Proteins of human lower-grade meningioma tumour tissue (1 to 306 of 2146)

Surgically removed meningiomas, mostly of low WHO grade, were analysed by label-free proteomics. The tumours carry one of the common driver mutation patterns: loss of both copies of NF2, which encodes the tumour suppressor merlin, or AKT1 E17K or KLF4 K409Q mutations, each combined with TRAF7 mutation. This page pools all of these tumours.

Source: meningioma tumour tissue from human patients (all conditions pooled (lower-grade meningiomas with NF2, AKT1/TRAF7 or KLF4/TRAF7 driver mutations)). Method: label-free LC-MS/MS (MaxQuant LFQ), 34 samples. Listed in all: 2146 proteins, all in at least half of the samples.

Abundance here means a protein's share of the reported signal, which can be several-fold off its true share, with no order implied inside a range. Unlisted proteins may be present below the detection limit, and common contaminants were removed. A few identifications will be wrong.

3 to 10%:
ACTG1 [P63261]; AHNAK [Q09666]; ANXA2/ANXA2P2 [P07355]; HBA1 [P69905]; HBB [P68871]; VIM [P08670].

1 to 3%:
ANXA5 [P08758]; FLNB [O75369]; H2BC4/H2BC14/H2BC15/… [P62807]; H4C1 [P62805]; SPTAN1 [Q13813]; SPTBN1 [Q01082].

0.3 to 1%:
ALDH2 [P05091]; ALDOA [P04075]; ANXA1 [P04083]; ANXA6 [P08133]; ATP1A1 [P05023]; ATP5F1A [P25705]; ATP5F1B [P06576]; cDNA FLJ53691, highly similar to Serotransferrin (B4E1B2); CFL1 [P23528]; CLTC [Q00610]; EEF1A1/EEF1A1P5 [P68104]; ENO1 [P06733]; FLNA [P21333]; GAPDH [P04406]; GSN [P06396]; GSTP1 [P09211]; H1-4 [P10412]; H3-3A [P84243]; HSP90AA1 [P07900]; HSP90B1 [P14625]; HSPA5 [P11021]; HSPA8 [P11142]; LMNA [P02545]; MYH9 [P35579]; P4HB [P07237]; PDIA3 [P30101]; PGK1 [P00558]; PKM [P14618]; PLEC [Q15149].
PPIA [P62937]; PRDX2 [P32119]; PRDX6 [P30041]; TKT [P29401]; TPI1 [P60174]; TUBA1B [P68363]; TUBB4B [P68371].

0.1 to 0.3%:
A2M [P01023]; ACTN4 [O43707]; AHCYL2 [Q96HN2]; AK1 [P00568]; AKAP12 [Q02952]; ALDH7A1 [P49419]; ANXA4 [P09525]; APOA1 [P02647]; ARHGDIA [P52565]; ARPC4 [P59998]; ASS1 [P00966]; ATP1A2 [P50993]; Glucose-6-phosphate isomerase (B4DVJ0); C3 [P01024]; CA1 [P00915]; CALM3/CALM2/CALM1 [P0DP25]; CALR [P27797]; CAND1 [Q86VP6]; CANX [P27824]; CAPZB [P47756]; COL6A3 [P12111]; CRABP1 [P29762].
CYB5R3 [P00387]; DDAH2 [O95865]; DPYSL2 [Q16555]; DYNC1H1 [Q14204]; EEF2 [P13639]; EPB41L2 [O43491]; EPHX1 [P07099]; FSCN1 [Q16658]; FTL [P02792]; GANAB [Q14697]; GDI2 [P50395]; GLUD1/GLUD2 [P00367]; GNAI2 [P04899]; H2BC21/H2BC3/H2BC17 [Q16778]; HK1 [P19367]; HNRNPA2B1 [P22626]; HNRNPK [P61978]; HSP90AB1 [P08238]; HSPA1B/HSPA1A [P0DMV9]; HSPD1 [P10809]; IQGAP1 [P46940]; LDHA [P00338].
LDHB [P07195]; LGALS1 [P09382]; LRP1 [Q07954]; MDH2 [P40926]; MSN [P26038]; NCL [P19338]; NME2 [P22392]; PARK7 [Q99497]; PDIA4 [P13667]; PEBP1 [P30086]; PGAM1 [P18669]; PGRMC1 [O00264]; PPIB [P23284]; PRDX1 [Q06830]; PRDX5 [P30044]; PRELP [P51888]; PYGB [P11216]; RAB11B [Q15907]; RAB1A [P62820]; RAP1B/RAP1BL [P61224]; RPS27A [P62979]; SELENBP1 [Q13228].
SERPINA1 [P01009]; SERPINH1 [P50454]; TAGLN [Q01995]; TLN1 [Q9Y490]; TUBB2B [Q9BVA1]; UBA1 [P22314]; VCL [P18206]; VCP [P55072]; WDR1 [Q53GN4]; YWHAE [P62258]; YWHAZ [P63104].

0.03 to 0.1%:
AARS1 [P49588]; ABHD14B [Q96IU4]; ACTN1 [P12814]; ACTR2 [P61160]; ACTR3 [P61158]; ADD1 [P35611]; ADD3 [Q9UEY8]; AHCY [P23526]; AKR1A1 [P14550]; AKR1B1 [P15121].
AKR7A2 [O43488]; ALAD [P13716]; ALCAM [Q13740]; ALDH9A1 [P49189]; ALPL [P05186]; ANXA11 [Q6ICS0]; ANXA3 [P12429]; AP2B1 [P63010]; ARF1/ARF3 [P84077]; ARHGDIB [P52566].
ARL6IP5 [O75915]; ARPC2 [O15144]; ARPC3 [O15145]; ATP1B1 [P05026]; ATP2B4 [P23634]; ATP5F1C [P36542]; ATP5PD [O75947]; ATP5PO [P48047]; cDNA FLJ53327, highly similar to Gelsolin (B7Z2X4); BGN [P21810].
CAP1 [Q01518]; CAPN1 [P07384]; CAPN2 [P17655]; CAPNS1 [P04632]; CAT [P04040]; CAV1 [Q03135]; CCT2 [P78371]; CCT8 [P50990]; CD9 [P21926]; CDC42 [P60953].
CKAP4 [Q07065]; CLIC1 [O00299]; CLU [P10909]; CNDP2 [Q96KP4]; COL6A1 [P12109]; COPA [P53621]; COX2 [A0A097Q0T5]; COX4I1 [P13073]; CRYAB [P02511]; CSE1L [P55060].
CSTB [P04080]; CTNNA1 [P35221]; CTSD [P07339]; DCTN1 [E7EX90]; DDAH1 [O94760]; DDX39B [Q13838]; DKFZp686C15213 [Q6MZU6]; DLST [P36957]; DPYSL3 [Q14195]; DPYSL5 [Q9BPU6].
DRIP4 [Q4W4Y1]; DSP [P15924]; DSTN [P60981]; EEA1 [Q15075]; EHD1 [Q9H4M9]; EIF4A1 [P60842]; EIF5A/EIF5AL1/EIF5A2 [P63241]; ERMP1 [Q7Z2K6]; EZR [P15311]; FABP3 [P05413].
FKBP2 [P26885]; FLNC [Q14315]; FN1 [P02751]; GC [D6RF35]; GLG1 [Q92896]; GLO1 [Q04760]; GLOD4 [Q9Y3E8]; GNB1 [P62873]; GPX1 [P07203]; GRHPR [Q9UBQ7].
GSTM2 [P28161]; GSTM3 [P21266]; GSTO1 [P78417]; H2AZ2/H2AZ1 [Q71UI9]; HADHA [P40939]; HADHB [P55084]; HEBP1 [Q9NRV9]; HEL-213 [V9HW34]; HMGB1/HMGB1P1 [P09429]; HNRNPA1 [P09651].
HNRNPA3 [P51991]; HNRNPD [Q14103]; HNRNPM [P52272]; HNRNPU [Q00839]; HP [P00738]; HPX [P02790]; HSPA4 [P34932]; HSPA9 [P38646]; HSPB1 [P04792]; HSPE1 [P61604].
HYOU1 [Q9Y4L1]; IDH1 [O75874]; IGHA1 [P01876]; ITGB1 [P05556]; KPNB1 [Q14974]; LAP3 [P28838]; LCP1 [P13796]; LMNB2 [Q03252]; LTA4H [P09960]; MAP1B [P46821].
MAP4 [P27816]; MDH1 [P40925]; MIF [P14174]; MRC2 [Q9UBG0]; MVP [Q14764]; MYL12A/MYL12B [P19105]; MYOF [Q9NZM1]; NDRG1 [Q92597]; NNT [Q13423]; NPEPPS [P55786].
NT5E [P21589]; NUTF2 [P61970]; PDIA6 [Q15084]; PFN1 [P07737]; PGD [P52209]; PGLS [O95336]; PGM1 [P36871]; PHB1 [P35232]; PHB2 [Q99623]; PPP2R1A [P30153].
PRKCSH [P14314]; PRKDC [P78527]; PSMA6 [P60900]; PSMA7 [O14818]; RAB14 [P61106]; RAB6A [P20340]; RAB7A [P51149]; RAC1 [P63000]; RACK1 [P63244]; RAN [P62826].
RHOA [P61586]; RNH1 [P13489]; RPL10A [P62906]; RPN1 [P04843]; RPS15A [I3L246]; RPS18 [P62269]; RPS20 [P60866]; RPS3 [P23396]; RPS4X [P62701]; RPSA [P08865].
RTN4 [Q9NQC3]; S100A10 [P60903]; S100A11 [P31949]; SEPTIN7 [Q16181]; SERPINB1 [P30740]; SFPQ [P23246]; SH3BGRL [O75368]; SLC25A11 [Q02978]; SLC25A3 [Q00325]; SLC44A2 [A0A024R798].
SLC4A1 [P02730]; SOD2 [P04179]; TAGLN2 [P37802]; TALDO1 [P37837]; THSD4 [Q6ZMP0]; TMED10 [P49755]; TPM1 [Q6ZN40]; TPM3 [A0A087WWU8]; TPM4 [P67936]; TSN [Q15631].
TTR [P02766]; TUFM [P49411]; UBE2N/UBE2NL [P61088]; UCHL1 [P09936]; UGGT1 [Q9NYU2]; VAT1 [Q99536]; VDAC1 [P21796]; VDAC2 [P45880]; XRCC6 [P12956]; YWHAG [P61981].
YWHAH [Q04917].

Haemoglobin ranks near the top, which reflects blood within the resected tumour. Annexins A2, A1, A5 and A6, vimentin, AHNAK and filamins are prominent. This fits the mesenchymal, arachnoid-derived nature of meningioma cells.